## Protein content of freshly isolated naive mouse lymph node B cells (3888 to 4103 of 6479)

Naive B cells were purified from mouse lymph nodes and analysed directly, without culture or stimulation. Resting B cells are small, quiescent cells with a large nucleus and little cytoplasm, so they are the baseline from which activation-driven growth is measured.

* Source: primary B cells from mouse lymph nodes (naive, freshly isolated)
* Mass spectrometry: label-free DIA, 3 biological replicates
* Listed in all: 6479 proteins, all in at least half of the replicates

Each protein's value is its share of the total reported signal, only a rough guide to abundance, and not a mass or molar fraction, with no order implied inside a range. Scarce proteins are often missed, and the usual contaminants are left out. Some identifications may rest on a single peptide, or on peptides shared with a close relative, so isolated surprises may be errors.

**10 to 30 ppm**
* Monoacylglycerol lipase ABHD6 (Abhd6) [Q8R2Y0]
* ADP-ribosylation factor-like protein 3 (Arl3) [Q9WUL7]
* ATP synthase peripheral stalk subunit F6, mitochondrial (Atp5pf) [P97450]
* BCAS3 microtubule associated cell migration factor (Bcas3) [Q8CCN5]
* Nuclear nucleic acid-binding protein C1D (C1d) [O35473]
* Caspase-2 (Casp2) [P29594]
* Carboxylesterase 1D (Ces1d) [Q8VCT4]
* CREB-regulated transcription coactivator 3 (Crtc3) [Q91X84]
* NADH-cytochrome b5 reductase 1 (Cyb5r1) [Q9DB73]
* Aspartate--tRNA ligase, mitochondrial (Dars2) [Q8BIP0]
* DnaJ homolog subfamily C member 10 (Dnajc10) [Q9DC23]
* GA-binding protein subunit beta-1 (Gabpb1) [Q00420]
* UDP-glucose 4-epimerase (Gale) [Q8R059]
* Krueppel-like factor 13 (Klf13) [Q9JJZ6]
* Leucine zipper transcription factor-like protein 1 (Lztfl1) [Q9JHQ5]
* Dual specificity mitogen-activated protein kinase kinase 6 (Map2k6) [P70236]
* E3 ubiquitin-protein ligase MARCHF5 (Marchf5) [Q3KNM2]
* Large ribosomal subunit protein mL38 (Mrpl38) [Q8K2M0]
* Large ribosomal subunit protein mL49 (Mrpl49) [Q9CQ40]
* Mitochondrial fission regulator 1-like (Mtfr1l) [Q9CWE0]
* Protein arginine methyltransferase NDUFAF7, mitochondrial (Ndufaf7) [Q9CWG8]
* Protein odr-4 homolog (Odr4) [Q4PJX1]
* Deubiquitinase OTUD6B (Otud6b) [Q8K2H2]
* Polyhomeotic-like protein 2 (Phc2) [Q9QWH1]
* Pyridoxine-5'-phosphate oxidase (Pnpo) [Q91XF0]
* Polymerase delta-interacting protein 2 (Poldip2) [Q91VA6]
* Ral GTPase-activating protein subunit beta (Ralgapb) [Q8BQZ4]
* Ran-binding protein 10 (Ranbp10) [Q6VN19]
* RAB11-binding protein RELCH (Relch) [Q148V7]
* Sodium channel modifier 1 (Scnm1) [Q8K136]
* Electrogenic aspartate/glutamate antiporter SLC25A13, mitochondrial (Slc25a13) [Q9QXX4]
* SWI/SNF-related matrix-associated actin-dependent regulator of chromatin subfamily A containing DEAD/H box 1 (Smarcad1) [Q04692]
* TAF5-like RNA polymerase II p300/CBP-associated factor-associated factor 65 kDa subunit 5L (Taf5l) [Q91WQ5]
* Transcription initiation factor TFIID subunit 7 (Taf7) [Q9R1C0]
* Telomeric repeat-binding factor 1 (Terf1) [P70371]
* Mitochondrial import inner membrane translocase subunit Tim9 (Timm9) [Q9WV98]
* DNA topoisomerase 3-beta-1 (Top3b) [Q9Z321]
* Tetratricopeptide repeat protein 27 (Ttc27) [Q8CD92]
* Transcription termination factor 1 (Ttf1) [Q62187]
* Vacuolar protein sorting-associated protein 37B (Vps37b) [Q8R0J7]
* Winged helix repair factor 1 (Whr1) [Q9JHN8]

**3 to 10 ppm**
* Mth938 domain-containing protein (Aamdc) [Q8R0P4]
* Active breakpoint cluster region-related protein (Abr) [Q5SSL4]
* Actin-related protein 8 (Actr8) [Q8R2S9]
* Mitochondrial inner membrane m-AAA protease component AFG3L1 (Afg3l1) [Q920A7]
* Transcription factor Gibbin (Ahdc1) [Q6PAL7]
* Ankyrin repeat domain-containing protein 10 (Ankrd10) [Q99LW0]
* AP-5 complex subunit beta-1 (Ap5b1) [Q3TAP4]
* Rho GTPase-activating protein 18 (Arhgap18) [Q8K0Q5]
* Armadillo repeat-containing protein 1 (Armc1) [Q9D7A8]
* Sodium/potassium-transporting ATPase subunit beta-1 (Atp1b1) [P14094]
* B-cell receptor-associated protein 29 (Bcap29) [Q61334]
* Apoptosis regulator Bcl-2 (Bcl2) [P10417]
* B-cell CLL/lymphoma 7 protein family member C (Bcl7c) [O08664]
* BRD4-interacting chromatin-remodeling complex-associated protein-like (Bicral) [Q8CHH5]
* BH3-interacting domain death agonist (Bid) [P70444]
* Caspase recruitment domain-containing protein 19 (Card19) [Q9D1I2]
* Coiled-coil domain-containing protein 88B (Ccdc88b) [Q4QRL3]
* CD81 antigen (Cd81) [P35762]
* Cell adhesion molecule CEACAM1 (Ceacam1) [P31809]
* Ceramide transfer protein (Cert1) [Q9EQG9]
* Conserved oligomeric Golgi complex subunit 7 (Cog7) [Q3UM29]
* Ubiquinone biosynthesis protein COQ9, mitochondrial (Coq9) [Q8K1Z0]
* Pre-mRNA-splicing factor CWC25 homolog (Cwc25) [Q9DBF7]
* Dual adapter for phosphotyrosine and 3-phosphotyrosine and 3-phosphoinositide (Dapp1) [Q9QXT1]
* ATP-dependent RNA helicase DDX54 (Ddx54) [Q8K4L0]
* Probable ATP-dependent RNA helicase DDX59 (Ddx59) [Q9DBN9]
* Deoxyhypusine synthase (Dhps) [Q3TXU5]
* Probable ATP-dependent RNA helicase DHX40 (Dhx40) [Q6PE54]
* Dynein axonemal assembly factor 10 (Dnaaf10) [Q8BGF3]
* Dynein axonemal assembly factor 5 (Dnaaf5) [B9EJR8]
* Dipeptidyl peptidase 8 (Dpp8) [Q80YA7]
* Evolutionarily conserved signaling intermediate in Toll pathway, mitochondrial (Ecsit) [Q9QZH6]
* EH domain-binding protein 1-like protein 1 (Ehbp1l1) [Q99MS7]
* Probable RNA-binding protein EIF1AD (Eif1ad) [Q3THJ3]
* Interferon-induced, double-stranded RNA-activated protein kinase (Eif2ak2) [Q03963]
* ER membrane protein complex subunit 3 (Emc3) [Q99KI3]
* BRCA2-interacting transcriptional repressor EMSY (Emsy) [Q8BMB0]
* Ectopic P granules protein 5 homolog (Epg5) [Q80TA9]
* Acidic fibroblast growth factor intracellular-binding protein (Fibp) [Q9JI19]
* Peptidyl-prolyl cis-trans isomerase FKBP11 (Fkbp11) [Q9D1M7]
* 40S small subunit processome assembly factor 1 (Fsaf1) [Q8CIL4]
* Non-lysosomal glucosylceramidase (Gba2) [Q69ZF3]
* GRIP and coiled-coil domain-containing protein 1 (Gcc1) [Q9D4H2]
* GRIP and coiled-coil domain-containing protein 2 (Gcc2) [Q8CHG3]
* Gem-associated protein 2 (Gemin2) [Q9CQQ4]
* ARF GTPase-activating protein GIT1 (Git1) [Q68FF6]
* Glutamine synthetase (Glul) [P15105]
* Glycerate kinase (Glyctk) [Q8QZY2]
* G patch domain-containing protein 1 (Gpatch1) [Q9DBM1]
* Maleylacetoacetate isomerase (Gstz1) [Q9WVL0]
* General transcription factor IIH subunit 2 (Gtf2h2) [Q9JIB4]
* Adenosine 5'-monophosphoramidase HINT2 (Hint2) [Q9D0S9]
* Importin-13 (Ipo13) [Q8K0C1]
* Importin-8 (Ipo8) [Q7TMY7]
* Iron-sulfur cluster assembly enzyme ISCU (Iscu) [Q9D7P6]
* Histone acetyltransferase KAT5 (Kat5) [Q8CHK4]
* Lysine-specific histone demethylase 1B (Kdm1b) [Q8CIG3]
* Lysine-specific demethylase 2B (Kdm2b) [Q6P1G2]
* KH homology domain-containing protein 4 (Khdc4) [Q3TCX3]
* Krueppel-like factor 16 (Klf16) [P58334]
* Kynurenine--oxoglutarate transaminase 1 (Kyat1) [Q8BTY1]
* Probable leucine--tRNA ligase, mitochondrial (Lars2) [Q8VDC0]
* Galectin-3 (Lgals3) [P16110]
* Lysosomal cobalamin transport escort protein LMBD1 (Lmbrd1) [Q8K0B2]
* Lipoma-preferred partner homolog (Lpp) [Q8BFW7]
* U6 snRNA-associated Sm-like protein LSm5 (Lsm5) [P62322]
* Epididymis-specific alpha-mannosidase (Man2b2) [O54782]
* Mitogen-activated protein kinase kinase kinase 2 (Map3k2) [Q61083]
* Mitogen-activated protein kinase 11 (Mapk11) [Q9WUI1]
* Microtubule-associated serine/threonine-protein kinase 4 (Mast4) [Q811L6]
* Myc-associated zinc finger protein (Maz) [P56671]
* Mediator of RNA polymerase II transcription subunit 27 (Med27) [Q9DB40]
* Myocyte-specific enhancer factor 2D (Mef2d) [Q63943]
* MOB kinase activator 2 (Mob2) [Q8VI63]
* DNA-3-methyladenine glycosylase (Mpg) [Q04841]
* Mitochondrial inner membrane protein Mpv17 (Mpv17) [P19258]
* Large ribosomal subunit protein uL1m (Mrpl1) [Q99N96]
* Large ribosomal subunit protein uL14m (Mrpl14) [Q9D1I6]
* Large ribosomal subunit protein uL2m (Mrpl2) [Q9D773]
* Small ribosomal subunit protein bS1m (Mrps28) [Q9CY16]
* Phosphatidylinositol-3,5-bisphosphate 3-phosphatase MTMR14 (Mtmr14) [Q8VEL2]
* Unconventional myosin-If (Myo1f) [P70248]
* NGFI-A-binding protein 2 (Nab2) [Q61127]
* Naglu (Naglu) [O54752]
* Nibrin (Nbn) [Q9R207]
* Nuclear receptor coactivator 2 (Ncoa2) [Q61026]
* Nucleoporin NDC1 (Ndc1) [Q8VCB1]
* NADH dehydrogenase [ubiquinone] 1 alpha subcomplex assembly factor 2 (Ndufaf2) [Q59J78]
* NADH dehydrogenase [ubiquinone] 1 beta subcomplex subunit 8, mitochondrial (Ndufb8) [Q9D6J5]
* Oxysterol-binding protein-related protein 2 (Osbpl2) [Q8BX94]
* Esterase OVCA2 (Ovca2) [Q9D7E3]
* Ig heavy chain V region 102 (P01750)
* Polyadenylate-binding protein-interacting protein 1 (Paip1) [Q8VE62]
* Protein mono-ADP-ribosyltransferase PARP4 (Parp4) [E9PYK3]
* Pyridoxal-dependent decarboxylase domain-containing protein 1 (Pdxdc1) [Q99K01]
* PIH1 domain-containing protein 1 (Pih1d1) [Q9CQJ2]
* Protection of telomeres protein 1 (Pot1) [Q91WC1]
* POU domain, class 2, transcription factor 1 (Pou2f1) [P25425]
* Serine/threonine-protein phosphatase 4 regulatory subunit 3B (Ppp4r3b) [Q922R5]
* Protein kinase C alpha type (Prkca) [P20444]
* Proline-serine-threonine phosphatase-interacting protein 1 (Pstpip1) [P97814]
* Pentatricopeptide repeat-containing protein 2, mitochondrial (Ptcd2) [Q8R3K3]
* tRNA pseudouridine synthase Pus10 (Pus10) [Q9D3U0]
* UPF0688 protein C1orf174 homolog (Q80WR5)
* UPF0598 protein C8orf82 homolog (Q8VE95)
* UPF0235 protein C15orf40 homolog (Q9CRC3)
* Retinoblastoma-like protein 2 (Rbl2) [Q64700]
* RNA-binding protein 12B-B (Rbm12b2) [Q66JV4]
* Rho-related GTP-binding protein RhoH (Rhoh) [Q9D3G9]
* Serine/threonine-protein kinase RIO1 (Riok1) [Q922Q2]
* Ribosomal protein eL22-like 1 (Rpl22l1) [Q9D7S7]
* Ribonuclease P protein subunit p38 (Rpp38) [Q80UU2]
* Regulation of nuclear pre-mRNA domain-containing protein 1A (Rprd1a) [Q8VDS4]
* Ribosomal protein S6 kinase beta-2 (Rps6kb2) [Q9Z1M4]
* Ras-related GTP-binding protein A (Rraga) [Q80X95]
* RRP15-like protein (Rrp15) [Q9CYX7]
* NAD(P)H oxidoreductase RTN4IP1, mitochondrial (Rtn4ip1) [Q924D0]
* Protein associated with UVRAG as autophagy enhancer (Rubcnl) [Q3TD16]
* Protein strawberry notch homolog 2 (Sbno2) [Q7TNB8]
* Succinate dehydrogenase [ubiquinone] cytochrome b small subunit, mitochondrial (Sdhd) [Q9CXV1]
* Protein adenylyltransferase SelO, mitochondrial (Selenoo) [Q9DBC0]
* Sphingosine-1-phosphate phosphatase 1 (Sgpp1) [Q9JI99]
* NAD-dependent protein deacetylase sirtuin-1 (Sirt1) [Q923E4]
* Mitochondrial thiamine pyrophosphate carrier (Slc25a19) [Q9DAM5]
* Nonsense-mediated mRNA decay factor SMG5 (Smg5) [Q6ZPY2]
* Nonsense-mediated mRNA decay factor SMG9 (Smg9) [Q9DB90]
* Single-strand selective monofunctional uracil DNA glycosylase (Smug1) [Q6P5C5]
* Sorting nexin-15 (Snx15) [Q91WE1]
* Msx2-interacting protein (Spen) [Q62504]
* Signal recognition particle 19 kDa protein (Srp19) [Q9D7A6]
* Protein phosphatase Slingshot homolog 1 (Ssh1) [Q76I79]
* Protein phosphatase Slingshot homolog 2 (Ssh2) [Q5SW75]
* START domain-containing protein 10 (Stard10) [Q9JMD3]
* Histone-lysine N-methyltransferase SUV39H1 (Suv39h1) [O54864]
* TGF-beta-activated kinase 1 and MAP3K7-binding protein 1 (Tab1) [Q8CF89]
* Translational activator of cytochrome c oxidase 1 (Taco1) [Q8K0Z7]
* Transcription initiation factor TFIID subunit 10 (Taf10) [Q8K0H5]
* TBC1 domain family member 10A (Tbc1d10a) [P58802]
* Tubulin-specific chaperone E (Tbce) [Q8CIV8]
* TATA-box-binding protein (Tbp) [P29037]
* Tyrosyl-DNA phosphodiesterase 1 (Tdp1) [Q8BJ37]
* Transforming growth factor beta-1 proprotein (Tgfb1) [P04202]
* tRNA (32-2'-O)-methyltransferase regulator THADA (Thada) [A8C756]
* 52 kDa repressor of the inhibitor of the protein kinase (Thap12) [Q9CUX1]
* Acyl-coenzyme A thioesterase THEM4 (Them4) [Q3UUI3]
* Thymidine kinase 2, mitochondrial (Tk2) [Q9R088]
* Toll-like receptor 7 (Tlr7) [P58681]
* Transmembrane protein 106B (Tmem106b) [Q80X71]
* Transmembrane protein 168 (Tmem168) [Q91VX9]
* Traf2 and NCK-interacting protein kinase (Tnik) [P83510]
* Trafficking protein particle complex subunit 9 (Trappc9) [Q3U0M1]
* Tripartite motif-containing protein 30A (Trim30a) [P15533]
* E9Thyroid hormone receptor interactor 11 (Trip11) [E9Q512]
* tRNA-splicing endonuclease subunit Sen34 (Tsen34) [Q8BMZ5]
* Tetratricopeptide repeat protein 1 (Ttc1) [Q91Z38]
* Non-receptor tyrosine-protein kinase TYK2 (Tyk2) [Q9R117]
* Ubiquitin-associated protein 2 (Ubap2) [Q91VX2]
* Serine/threonine-protein kinase ULK3 (Ulk3) [Q3U3Q1]
* Protein unc-119 homolog A (Unc119) [Q9Z2R6]
* Q3UPF3 regulator of nonsense transcripts homolog B (yeast) (Upf3b) [Q3ULL6]
* Vesicle transport protein USE1 (Use1) [Q9CQ56]
* Upstream stimulatory factor 1 (Usf1) [Q61069]
* Upstream stimulatory factor 2 (Usf2) [Q64705]
* Ubiquitin carboxyl-terminal hydrolase 34 (Usp34) [Q6ZQ93]
* Vesicle-associated membrane protein 4 (Vamp4) [O70480]
* Vitamin K epoxide reductase complex subunit 1 (Vkorc1) [Q9CRC0]
* GATOR2 complex protein WDR24 (Wdr24) [Q8CFJ9]
* WD repeat-containing protein 48 (Wdr48) [Q8BH57]
* GATOR2 complex protein WDR59 (Wdr59) [Q8C0M0]
* NEDD4-like E3 ubiquitin-protein ligase WWP2 (Wwp2) [Q9DBH0]
* 3'-5' RNA helicase YTHDC2 (Ythdc2) [B2RR83]
* Zinc finger CCHC domain-containing protein 17 (Zcchc17) [Q9ESX4]
* Zinc finger X-chromosomal protein (Zfx) [P17012]
* Zinc finger CCCH-type with G patch domain-containing protein (Zgpat) [Q8VDM1]
* Zinc finger protein 740 (Znf740) [Q6NZQ6]